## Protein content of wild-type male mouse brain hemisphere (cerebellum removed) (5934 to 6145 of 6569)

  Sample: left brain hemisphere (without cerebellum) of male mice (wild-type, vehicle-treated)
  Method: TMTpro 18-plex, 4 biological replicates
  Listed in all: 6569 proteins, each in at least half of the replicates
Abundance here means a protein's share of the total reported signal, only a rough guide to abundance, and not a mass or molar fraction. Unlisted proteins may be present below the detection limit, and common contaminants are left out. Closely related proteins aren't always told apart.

| symbol | accession | protein | share (ppm) |
| --- | --- | --- | --- |
| Itpkb | B2RXC2 | Kinase | 5.9 |
| Ppwd1 | Q8CEC6 | Peptidylprolyl isomerase domain and WD repeat-containing protein 1 | 5.9 |
| Zfp362 | B1ASA5 | Zinc finger protein 362 | 5.8 |
| Tram1l1 | Q8QZR0 | Translocating chain-associated membrane protein 1-like 1 | 5.8 |
| Erap1 | Q9EQH2 | Endoplasmic reticulum aminopeptidase 1 | 5.8 |
| Raver1 | Q9CW46 | Ribonucleoprotein PTB-binding 1 | 5.8 |
| Ralb | Q9JIW9 | Ras-related protein Ral-B | 5.8 |
| Zcchc18 | Q8VD24 | Zinc finger CCHC domain-containing protein 18 | 5.8 |
| Ptbp3 | Q8BHD7 | Polypyrimidine tract-binding protein 3 | 5.8 |
| Arap1 | Q4LDD4 | Arf-GAP with Rho-GAP domain, ANK repeat and PH domain-containing protein 1 | 5.8 |
| Rasip1 | Q3U0S6 | Ras-interacting protein 1 | 5.8 |
| Cdc40 | Q9DC48 | Pre-mRNA-processing factor 17 | 5.8 |
| Srrm3 | Q80WV7 | Serine/arginine repetitive matrix protein 3 | 5.8 |
| Tyw5 | A2RSX7 | tRNA wybutosine-synthesizing protein 5 | 5.8 |
| Cept1 | Q8BGS7 | Choline/ethanolaminephosphotransferase 1 | 5.8 |
| Acad11 | Q80XL6 | Acyl-CoA dehydrogenase family member 11 | 5.8 |
| Ep300 | B2RWS6 | Histone acetyltransferase p300 | 5.8 |
| Zdhhc2 | P59267 | Palmitoyltransferase ZDHHC2 | 5.8 |
| Fcho1 | Q8K285 | F-BAR domain only protein 1 | 5.8 |
| Capn10 | Q9ESK3 | Calpain-10 | 5.7 |
| Nat10 | Q8K224 | RNA cytidine acetyltransferase | 5.7 |
| Mxra7 | Q9CZH7 | Matrix-remodeling-associated protein 7 | 5.7 |
| Rtn4rl1 | Q8K0S5 | Reticulon-4 receptor-like 1 | 5.7 |
| Med22 | Q62276 | Mediator of RNA polymerase II transcription subunit 22 | 5.7 |
| Fgd4 | Q91ZT5 | FYVE, RhoGEF and PH domain-containing protein 4 | 5.7 |
| Cacna1d | Q99246 | Voltage-dependent L-type calcium channel subunit alpha-1D | 5.7 |
| Ascc3 | E9PZJ8 | Activating signal cointegrator 1 complex subunit 3 | 5.7 |
| Ssbp3 | Q9D032 | Single-stranded DNA-binding protein 3 | 5.7 |
| Lonp2 | Q9DBN5 | Lon protease homolog 2, peroxisomal | 5.7 |
| Rpe | Q8VEE0 | Ribulose-phosphate 3-epimerase | 5.7 |
| Aatk | Q80YE4 | Serine/threonine-protein kinase LMTK1 | 5.7 |
| Pard3 | Q99NH2 | Partitioning defective 3 homolog | 5.7 |
| Bola3 | Q8CEI1 | BolA-like protein 3 | 5.7 |
| Stk11 | Q9WTK7 | Serine/threonine-protein kinase STK11 | 5.7 |
| Nvl | Q9DBY8 | Nuclear valosin-containing protein-like | 5.6 |
| Dock11 | A2AF47 | Dedicator of cytokinesis protein 11 | 5.6 |
| Tmem260 | Q8BMD6 | Protein O-mannosyl-transferase TMEM260 | 5.6 |
| Slc13a4 | Q8BZ82 | Solute carrier family 13 (sodium/sulfate symporters), member 4 | 5.6 |
| Mrpl53 | Q9D1H8 | Large ribosomal subunit protein mL53 | 5.6 |
| Espn | Q9ET47 | Espin | 5.6 |
| Sgsm3 | Q8VCZ6 | Small G protein signaling modulator 3 | 5.6 |
| Slc1a6 | O35544 | Excitatory amino acid transporter 4 | 5.6 |
| Mrpl34 | Q99N91 | Large ribosomal subunit protein bL34m | 5.6 |
| Hsd17b7 | O88736 | 3-keto-steroid reductase/17-beta-hydroxysteroid dehydrogenase 7 | 5.6 |
| Derl1 | Q99J56 | Derlin-1 | 5.6 |
| Kcnc2 | Q14B80 | Voltage-gated potassium channel KCNC2 | 5.6 |
| Morn4 | Q6PGF2 | MORN repeat-containing protein 4 | 5.6 |
| Naa38 | Q9D2U5 | N-alpha-acetyltransferase 38, NatC auxiliary subunit | 5.6 |
| Scrt1 | Q99M85 | Transcriptional repressor scratch 1 | 5.6 |
| Smyd3 | Q9CWR2 | Histone-lysine N-methyltransferase SMYD3 | 5.6 |
| Spen | Q62504 | Msx2-interacting protein | 5.6 |
| Rab13 | Q9DD03 | Ras-related protein Rab-13 | 5.6 |
| Tfe3 | Q64092 | Transcription factor E3 | 5.6 |
| Cyp2s1 | Q9DBX6 | Cytochrome P450 2S1 | 5.6 |
| Ganc | Q8BVW0 | Neutral alpha-glucosidase C | 5.5 |
| Tmem230 | Q8CIB6 | Transmembrane protein 230 | 5.5 |
| Rpa3 | Q9CQ71 | Replication protein A 14 kDa subunit | 5.5 |
| Fga | E9PV24 | Fibrinogen alpha chain | 5.5 |
| Itprid2 | Q922B9 | Protein ITPRID2 | 5.5 |
| Slc7a6os | Q7TPE5 | Probable RNA polymerase II nuclear localization protein SLC7A6OS | 5.5 |
| Rpa2 | Q62193 | Replication protein A 32 kDa subunit | 5.5 |
| Ppdpf | Q9CR37 | Pancreatic progenitor cell differentiation and proliferation factor | 5.5 |
| Gkap1 | Q9JMB0 | G kinase-anchoring protein 1 | 5.5 |
| Rnf213 | E9Q555 | E3 ubiquitin-protein ligase RNF213 | 5.5 |
| Akr1c13/Vstm2a | Q8VC28 | Aldo-keto reductase family 1 member C13 | 5.5 |
| Bnip3 | O55003 | BCL2/adenovirus E1B 19 kDa protein-interacting protein 3 | 5.5 |
| Mkrn2 | Q9ERV1 | E3 ubiquitin-protein ligase makorin-2 | 5.5 |
| Ube2g2 | P60605 | Ubiquitin-conjugating enzyme E2 G2 | 5.4 |
| Slc22a4 | Q9Z306 | Solute carrier family 22 member 4 | 5.4 |
| Fibcd1 | A2AV25 | Fibrinogen C domain-containing protein 1 | 5.4 |
| Gsg1l | D3Z7H4 | Germ cell-specific gene 1-like protein | 5.4 |
| Mrpl16 | Q99N93 | Large ribosomal subunit protein uL16m | 5.4 |
| Tbc1d1 | Q60949 | TBC1 domain family member 1 | 5.4 |
| Pex10 | B1AUE5 | Peroxisome biogenesis factor 10 | 5.4 |
| Cacfd1 | Q8BG21 | Calcium channel flower homolog | 5.4 |
| Wdr59 | Q8C0M0 | GATOR2 complex protein WDR59 | 5.4 |
| Ankrd46 | Q8BTZ5 | Ankyrin repeat domain-containing protein 46 | 5.4 |
| Pole3 | Q9JKP7 | DNA polymerase epsilon subunit 3 | 5.4 |
| Sdhaf1 | Q3U276 | Succinate dehydrogenase assembly factor 1, mitochondrial | 5.4 |
| Slitrk3 | Q810B9 | SLIT and NTRK-like protein 3 | 5.4 |
| Klf12/Klf2/Klf7 | O35738 | Krueppel-like factor 12 | 5.4 |
| Ncoa1 | P70365 | Nuclear receptor coactivator 1 | 5.3 |
| Crtc3 | Q91X84 | CREB-regulated transcription coactivator 3 | 5.3 |
| Naaa | Q9D7V9 | N-acylethanolamine-hydrolyzing acid amidase | 5.3 |
| Znf830 | Q8R1N0 | Zinc finger protein 830 | 5.3 |
| Slc6a4 | Q60857 | Sodium-dependent serotonin transporter | 5.3 |
| Fchsd2 | Q3USJ8 | F-BAR and double SH3 domains protein 2 | 5.3 |
| Aasdhppt | Q9CQF6 | L-aminoadipate-semialdehyde dehydrogenase-phosphopantetheinyl transferase | 5.3 |
| IntS13 | Q8QZV7 | Integrator complex subunit 13 | 5.3 |
| Lrch1 | P62046 | Leucine-rich repeat and calponin homology domain-containing protein 1 | 5.3 |
| Stk26 | Q99JT2 | Serine/threonine-protein kinase 26 | 5.3 |
| Tgs1 | Q923W1 | Trimethylguanosine synthase | 5.2 |
| Rassf8 | Q8CJ96 | Ras association domain-containing protein 8 | 5.2 |
| Crocc2 | F6XLV1 | Ciliary rootlet coiled-coil protein 2 | 5.2 |
| Nes | Q6P5H2 | Nestin | 5.2 |
| Gng5 | Q80SZ7 | Guanine nucleotide-binding protein G(I)/G(S)/G(O) subunit gamma-5 | 5.2 |
| Col5a2 | Q3U962 | Collagen alpha-2(V) chain | 5.2 |
| Dffa | O54786 | DNA fragmentation factor subunit alpha | 5.2 |
| Morc2a | Q69ZX6 | ATPase MORC2A | 5.2 |
| Smg5 | Q6ZPY2 | Nonsense-mediated mRNA decay factor SMG5 | 5.2 |
| Actbl2 | Q8BFZ3 | Beta-actin-like protein 2 | 5.2 |
| Gga2 | Q6P5E6 | ADP-ribosylation factor-binding protein GGA2 | 5.2 |
| Alkbh3 | Q8K1E6 | Alpha-ketoglutarate-dependent dioxygenase alkB homolog 3 | 5.2 |
| Creg2 | Q8BGC9 | Protein CREG2 | 5.2 |
| Fam8a1 | Q3URQ4 | Family with sequence similarity 8, member A1 | 5.2 |
| Tti2 | Q8BGV4 | TELO2-interacting protein 2 | 5.2 |
| Igfbp5 | Q07079 | Insulin-like growth factor-binding protein 5 | 5.2 |
| Tssc4 | Q9JHE7 | U5 small nuclear ribonucleoprotein TSSC4 | 5.1 |
| Lratd2 | D3YXJ5 | LRAT domain containing 1 | 5.1 |
| N4bp2 | F8VQG7 | NEDD4-binding protein 2-like 2 | 5.1 |
| Klhl3 | E0CZ16 | Kelch-like protein 3 | 5.1 |
| Utp14a | Q640M1 | U3 small nucleolar RNA-associated protein 14 homolog A | 5.1 |
| Eif2ak4 | Q9QZ05 | eIF-2-alpha kinase GCN2 | 5.1 |
| Ankhd1 | E9Q1M6 | Ankyrin repeat and KH domain containing 1 | 5.1 |
| Kctd3 | Q8BFX3 | BTB/POZ domain-containing protein KCTD3 | 5.1 |
| Tdg | P56581 | G/T mismatch-specific thymine DNA glycosylase | 5.1 |
| Lrch3 | Q8BVU0 | DISP complex protein LRCH3 | 5.1 |
| Ubr5 | Q80TP3 | E3 ubiquitin-protein ligase UBR5 | 5.1 |
| Palm3 | A2TJV2 | Paralemmin-3 | 5 |
| Klhdc9 | Q3USL1 | Kelch domain-containing protein 9 | 5 |
| Ambra1 | A2AH22 | Activating molecule in BECN1-regulated autophagy protein 1 | 5 |
| Nfat5 | Q9WV30 | Nuclear factor of activated T-cells 5 | 5 |
| Cutc | Q9D8X1 | Copper homeostasis protein cutC homolog | 5 |
| Spred2 | Q924S7 | Sprouty-related, EVH1 domain-containing protein 2 | 5 |
| Cox4i2 | Q91W29 | Cytochrome c oxidase subunit 4 isoform 2, mitochondrial | 5 |
| Tbc1d9 | Q3UYK3 | TBC1 domain family member 9 | 5 |
| Tbc1d14/Tbc1d12 | Q8CGA2 | TBC1 domain family member 14 | 5 |
| Pcdhga11 | Q91XY8 | Protocadherin gamma A11 | 5 |
| Krt19 | P19001 | Keratin, type I cytoskeletal 19 | 5 |
| Ppp2r2b | Q6ZWR4 | Serine/threonine-protein phosphatase 2A 55 kDa regulatory subunit B beta isoform | 5 |
| Elapor1 | A2AFS3 | Endosome/lysosome-associated apoptosis and autophagy regulator 1 | 4.9 |
| Kif26a | Q52KG5 | Kinesin-like protein KIF26A | 4.9 |
| Slc26a6 | Q8CIW6 | Solute carrier family 26 member 6 | 4.9 |
| Dnah14 | A0A140LIJ4 | Dynein, axonemal, heavy chain 14 | 4.9 |
| Xkr7 | Q5GH64 | XK-related protein 7 | 4.9 |
| Bmal1 | Q9WTL8 | Basic helix-loop-helix ARNT-like protein 1 | 4.9 |
| Lgals3bp | Q07797 | Galectin-3-binding protein | 4.9 |
| Tmem145 | Q8C4U2 | Transmembrane protein 145 | 4.9 |
| Mettl3 | Q8C3P7 | N(6)-adenosine-methyltransferase catalytic subunit METTL3 | 4.9 |
| Cbfb | Q08024 | Core-binding factor subunit beta | 4.9 |
| Ephb6 | O08644 | Ephrin type-B receptor 6 | 4.9 |
| Dbndd1 | Q9CZ00 | Dysbindin domain-containing protein 1 | 4.8 |
| Slu7 | Q8BHJ9 | Pre-mRNA-splicing factor SLU7 | 4.8 |
| Gosr2 | O35166 | Golgi SNAP receptor complex member 2 | 4.8 |
| Cwc22 | Q8C5N3 | Pre-mRNA-splicing factor CWC22 homolog | 4.8 |
| Hivep3 | A2A884 | Transcription factor HIVEP3 | 4.8 |
| Frmpd4 | A2AFR3 | FERM and PDZ domain-containing protein 4 | 4.8 |
| Ccdc149 | F6V035 | Coiled-coil domain containing 149 | 4.8 |
| Axin1 | O35625 | Axin-1 | 4.8 |
| Vav3 | Q9R0C8 | Guanine nucleotide exchange factor VAV3 | 4.8 |
| Cuedc1 | Q8R3V6 | CUE domain-containing protein 1 | 4.8 |
| Abcg4 | Q91WA9 | ATP-binding cassette subfamily G member 4 | 4.8 |
| Cckbr | P56481 | Gastrin/cholecystokinin type B receptor | 4.8 |
| Urb2 | G3UX45 | URB2 ribosome biogenesis 2 homolog (S. cerevisiae) | 4.8 |
| Sox9 | Q04887 | Transcription factor SOX-9 | 4.8 |
| Sin3b | Q62141 | Paired amphipathic helix protein Sin3b | 4.7 |
| Krit1 | Q6S5J6 | Krev interaction trapped protein 1 | 4.7 |
| Xpo4 | Q9ESJ0 | Exportin-4 | 4.7 |
| Gtpbp3 | Q923K4 | 5-taurinomethyluridine-[tRNA] synthase subunit GTPB3, mitochondrial | 4.7 |
| Tmem47 | Q9JJG6 | Transmembrane protein 47 | 4.7 |
| Irak1 | Q62406 | Interleukin-1 receptor-associated kinase 1 | 4.7 |
| Adcy6 | Q01341 | Adenylate cyclase type 6 | 4.7 |
| Tbc1d7 | Q9D0K0 | TBC1 domain family member 7 | 4.7 |
| Foxk1 | P42128 | Forkhead box protein K1 | 4.6 |
| Gc | P21614 | Vitamin D-binding protein | 4.6 |
| Ap1ar | A0A0G2JG85 | Adaptor-related protein complex 1 associated regulatory protein | 4.6 |
| Parp14 | Q2EMV9 | Protein mono-ADP-ribosyltransferase PARP14 | 4.6 |
| Mon1b | Q8BMQ8 | Vacuolar fusion protein MON1 homolog B | 4.6 |
| Utp15 | Q8C7V3 | U3 small nucleolar RNA-associated protein 15 homolog | 4.6 |
| Gan | Q8CA72 | Gigaxonin | 4.6 |
| Git2 | Q9JLQ2 | ARF GTPase-activating protein GIT2 | 4.6 |
| Zfp82 | Q6P9Y7 | Zinc finger protein 82 | 4.6 |
| Tvp23b | Q9D8T4 | Golgi apparatus membrane protein TVP23 homolog B | 4.6 |
| Selenot | P62342 | Thioredoxin reductase-like selenoprotein T | 4.6 |
| Heatr6 | Q6P1G0 | HEAT repeat-containing protein 6 | 4.6 |
| Fmod | P50608 | Fibromodulin | 4.6 |
| Plekha2 | Q9ERS5 | Pleckstrin homology domain-containing family A member 2 | 4.5 |
| Rps6ka4 | Q9Z2B9 | Ribosomal protein S6 kinase alpha-4 | 4.5 |
| Zscan18 | E9PUD6 | Zinc finger and SCAN domain containing 18 | 4.5 |
| Med23/Pde4dip | Q80YQ2 | Mediator of RNA polymerase II transcription subunit 23 | 4.5 |
| Eeig1 | Q78T81 | Early estrogen-induced gene 1 protein | 4.5 |
| Ankrd44 | B2RXR6 | Serine/threonine-protein phosphatase 6 regulatory ankyrin repeat subunit B | 4.5 |
| Arhgef10l | A2AWP8 | Rho guanine nucleotide exchange factor 10-like protein | 4.5 |
| Chchd10 | Q7TNL9 | Coiled-coil-helix-coiled-coil-helix domain containing 10 | 4.5 |
| Sike1 | Q9CPR7 | Suppressor of IKBKE 1 | 4.5 |
| Bbs7 | Q8K2G4 | BBSome complex member BBS7 | 4.5 |
| Tmem120b | Q3TA38 | Transmembrane protein 120B | 4.5 |
| Fam20b | Q8VCS3 | Glycosaminoglycan xylosylkinase | 4.5 |
| Cdh9 | P70407 | Cadherin-9 | 4.4 |
| Rprd2 | Q6NXI6 | Regulation of nuclear pre-mRNA domain-containing protein 2 | 4.4 |
| Znf385b | Q8BXJ8 | Zinc finger protein 385B | 4.4 |
| Eef2k | O08796 | Eukaryotic elongation factor 2 kinase | 4.4 |
| Shc2 | Q8BMC3 | SHC-transforming protein 2 | 4.4 |
| Dcaf11 | Q91VU6 | DDB1- and CUL4-associated factor 11 | 4.4 |
| Prpf38a | Q4FK66 | Pre-mRNA-splicing factor 38A | 4.4 |
| Kcnk2 | P97438 | Potassium channel subfamily K member 2 | 4.4 |
| Tceal1 | Q921P9 | Transcription elongation factor A protein-like 1 | 4.4 |
| Epha5 | Q60629 | Ephrin type-A receptor 5 | 4.4 |
| Usp30 | Q3UN04 | Ubiquitin carboxyl-terminal hydrolase 30 | 4.4 |
| Snx29 | Q9D3S3 | Sorting nexin-29 | 4.4 |
| Txnrd3 | Q99MD6 | Thioredoxin reductase 3 | 4.4 |
| Decr2 | Q9WV68 | Peroxisomal 2,4-dienoyl-CoA reductase [(3E)-enoyl-CoA-producing] | 4.4 |
| Pkhd1l1 | Q80ZA4 | Fibrocystin-L | 4.3 |
| Cys1 | Q8R4T1 | Cystin-1 | 4.3 |
| Ppp4r1 | Q8K2V1 | Serine/threonine-protein phosphatase 4 regulatory subunit 1 | 4.3 |
| Ppip5k2 | Q6ZQB6 | Inositol hexakisphosphate and diphosphoinositol-pentakisphosphate kinase 2 | 4.3 |
| Nme1 | P15532 | Nucleoside diphosphate kinase A | 4.3 |
| Sat2 | Q6P8J2 | Thialysine N-epsilon-acetyltransferase | 4.3 |
| Tle5 | P63002 | TLE family member 5 | 4.3 |
| Polrmt | Q8BKF1 | DNA-directed RNA polymerase, mitochondrial | 4.3 |
| Plpp4 | Q0VBU9 | Phospholipid phosphatase 4 | 4.3 |
| Nap1l3 | Q794H2 | Nucleosome assembly protein 1-like 3 | 4.3 |